# hrpa-2, RRM domain-containing protein in Caenorhabditis elegans

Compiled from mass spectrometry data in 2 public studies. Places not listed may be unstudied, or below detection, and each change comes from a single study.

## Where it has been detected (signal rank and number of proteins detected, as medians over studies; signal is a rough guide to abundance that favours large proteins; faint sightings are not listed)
  whole animal  no. 2900 of 4300 (1 study)

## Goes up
  vhl-1(ok161) mutant vs wild type [young adult Caenorhabditis elegans worms]: 3.5-fold (n=3)

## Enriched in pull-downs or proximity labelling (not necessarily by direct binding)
  UV-crosslinked vs non-crosslinked oligo(dT) capture, wild type [oligo(dT) pull-downs from young adult wild-type Caenorhabditis elegans worms]: 360-fold (n=2)
  UV-crosslinked vs non-crosslinked oligo(dT) capture, vhl-1(ok161) mutant [oligo(dT) pull-downs from young adult vhl-1(ok161) mutant Caenorhabditis elegans worms]: 24-fold (n=2)